## Xenopus tropicalis von Willebrand factor A domain containing 5A (XENTR_v90029495mg)

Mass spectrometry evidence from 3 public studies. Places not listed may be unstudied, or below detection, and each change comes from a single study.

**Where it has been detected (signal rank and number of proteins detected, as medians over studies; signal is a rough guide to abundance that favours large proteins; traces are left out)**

- embryo | no. 180 of 1900 (1 study)
- back skin | no. 470 of 2100 (1 study)
- toe tip | no. 600 of 2300 (1 study)
- toe tip with claw | no. 970 of 2100 (1 study)

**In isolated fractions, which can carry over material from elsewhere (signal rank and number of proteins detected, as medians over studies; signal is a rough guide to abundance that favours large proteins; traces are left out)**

- skin, stratum corneum | no. 120 of 1200 (1 study)

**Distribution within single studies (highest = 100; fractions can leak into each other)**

- back skin 100, toe tip 82, toe tip with claw 38

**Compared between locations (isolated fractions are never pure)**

- clawed inner toe tips vs back skin — Xenopus tropicalis — 2.7-fold lower (n=3)